## beg, Probable malonyl-CoA-acyl carrier protein transacylase, mitochondrial in Drosophila melanogaster

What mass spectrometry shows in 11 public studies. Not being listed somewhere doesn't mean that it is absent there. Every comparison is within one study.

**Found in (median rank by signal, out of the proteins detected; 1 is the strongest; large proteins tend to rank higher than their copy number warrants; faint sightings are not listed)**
* S2R+ cells: no. 1200 of 4200 (1 study)
* flight muscle: no. 1100 of 2200 (1 study)
* whole body: no. 1900 of 4900 (2 studies, 1600 to 2200)
* head: no. 2600 of 5300 (3 studies, 1100 to 3100)
* testis: no. 2600 of 5700 (1 study)
* prepupa: no. 3000 of 6900 (1 study)
* larva: no. 3100 of 5100 (2 studies, 3000 to 3100)

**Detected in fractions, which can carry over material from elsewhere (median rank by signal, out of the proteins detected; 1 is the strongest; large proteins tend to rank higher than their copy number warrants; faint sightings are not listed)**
* S2 cells, lipid droplets: no. 1100 of 4100 (1 study)

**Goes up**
* dissected guts of adult female Drosophila melanogaster; P. entomophila infection (16 h) vs uninfected: 1.7-fold (n=5)